## Impact-injured calf articular cartilage explants: dexamethasone versus no dexamethasone

Calf knee cartilage explants received a single compressive impact injury on day 0 and were then cultured in serum-free medium with or without 100 nM dexamethasone. This synthetic glucocorticoid is being considered as a way to limit cartilage damage after joint trauma. Medium from days 4 to 20 was compared between the two.

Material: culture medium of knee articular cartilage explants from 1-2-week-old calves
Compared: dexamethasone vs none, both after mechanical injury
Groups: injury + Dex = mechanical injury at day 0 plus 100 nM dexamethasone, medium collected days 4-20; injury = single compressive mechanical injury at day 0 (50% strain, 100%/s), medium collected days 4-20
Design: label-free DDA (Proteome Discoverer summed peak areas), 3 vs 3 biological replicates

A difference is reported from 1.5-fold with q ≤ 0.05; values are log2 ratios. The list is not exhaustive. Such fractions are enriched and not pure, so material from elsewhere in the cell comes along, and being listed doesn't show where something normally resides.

Of 459 proteins tested, 20 were higher and 39 lower in “injury + Dex” than in “injury”.

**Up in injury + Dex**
NPTX2 Neuronal pentraxin 2; +6.5, 3/3 agree
CCN2 CCN family member 2; +5.2, 3/3 agree
SPON1 Spondin-1; +3.3, 3/3 agree
GSN Gelsolin; +2.9, 3/3 agree
FN1 Embryo-specific fibronectin 1 transcript variant; +2.7, 3/3 agree
IGFBP3 Insulin-like growth factor-binding protein 3; +2.7, 3/3 agree
EIF4B Eukaryotic translation initiation factor 4B; +2.6, 3/3 agree
LTBP1 Uncharacterized protein; +2.3, 3/3 agree
VCL Vinculin; +2.3, 3/3 agree
SERPINE1 Plasminogen activator inhibitor 1; +2.2, 3/3 agree
ECM1 ECM1 protein; +2.1, 3/3 agree
ELN Elastin; +1.7, 3/3 agree
NOV Nephroblastoma overexpressed; +1.7, 3/3 agree
SAA3 Serum amyloid A-3 protein; +1.5, 3/3 agree
SPARC SPARC; +1.4, 3/3 agree
IGFBP7 Insulin like growth factor binding protein 7; +1.3, 3/3 agree
PLOD1 Procollagen-lysine,2-oxoglutarate 5-dioxygenase 1; +1.2, 3/3 agree
CD109 CD109 molecule; +0.9, 3/3 agree
COL1A1 Collagen alpha-1(I) chain; +0.9, 3/3 agree

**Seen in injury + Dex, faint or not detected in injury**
SPOCK1 SPARC (osteonectin), cwcv and kazal like domains proteoglycan 1; 3/3 replicates

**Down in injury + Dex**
CRISPLD1 CRISPLD1 protein; -6.0, 3/3 agree
IGFBP4 Insulin-like growth factor-binding protein 4; -5.9, 3/3 agree
THBS2 Thrombospondin-2; -4.3, 3/3 agree
PTGDS Prostaglandin-H2 D-isomerase; -2.9, 3/3 agree
GPC1 Glypican-1; -2.7, 3/3 agree
APP Amyloid beta (A4) protein; -2.6, 3/3 agree
SULF2 Sulfatase 2; -2.6, 3/3 agree
CDON Cell adhesion associated, oncogene regulated; -2.6, 3/3 agree
CHRDL2 Chordin-like 2; -2.5, 3/3 agree
MMP3 Matrix metalloproteinase; -2.4, 3/3 agree
C1QTNF3 C1QTNF3 protein; -2.3, 3/3 agree
TNFRSF11B Tumor necrosis factor receptor superfamily member 11B; -2.2, 3/3 agree
SERPING1 Uncharacterized protein; -2.1, 3/3 agree
NT5E 5'-nucleotidase; -2.0, 3/3 agree
H1-3 Histone H1.3; -2.0, 3/3 agree
NUCB1 Nucleobindin-1; -1.8, 3/3 agree
GAS6 Growth arrest specific 6; -1.8, 3/3 agree
INHBA Inhibin beta A chain; -1.7, 3/3 agree
SCG5 Secretogranin V; -1.7, 3/3 agree
CD9 CD9 antigen; -1.6, 3/3 agree
COL9A2 Collagen type IX alpha 2 chain; -1.5, 3/3 agree
F1N3L5 Uncharacterized protein; -1.5, 3/3 agree
CTHRC1 Collagen triple helix repeat containing 1; -1.5, 3/3 agree
LAMA4 Uncharacterized protein; -1.4, 3/3 agree
CLEC11A C-type lectin domain containing 11A; -1.4, 3/3 agree
EDIL3 EGF like repeats and discoidin domains 3; -1.3, 3/3 agree
GREM1 Gremlin; -1.3, 3/3 agree
SMOC2 Uncharacterized protein; -1.2, 3/3 agree
AEBP1 AE binding protein 1; -1.1, 3/3 agree
APOE Apolipoprotein E; -1.1, 3/3 agree
CNMD Leukocyte cell-derived chemotaxin 1; -1.0, 3/3 agree
HTRA1 Serine protease HTRA1; -1.0, 3/3 agree
COL5A1 Collagen type V alpha 1 chain; -0.9, 3/3 agree
COL16A1 Collagen type XVI alpha 1 chain; -0.8, 3/3 agree
SMOC1 SPARC related modular calcium binding 1; -0.8, 3/3 agree
PROS1 Vitamin K-dependent protein S; -0.8, 3/3 agree
CHAD Chondroadherin; -0.7, 3/3 agree
COL11A2 Collagen alpha-2(XI) chain; -0.7, 3/3 agree
COL14A1 Collagen type XIV alpha 1 chain; -0.6, 3/3 agree

Neuronal pentraxin 2 and CCN2 are released far more with dexamethasone, together with spondin-1, gelsolin, fibronectin and IGFBP3. CRISPLD1, IGFBP4 and thrombospondin-2 fall most. MMP3 and activin A (INHBA) are lower with the drug.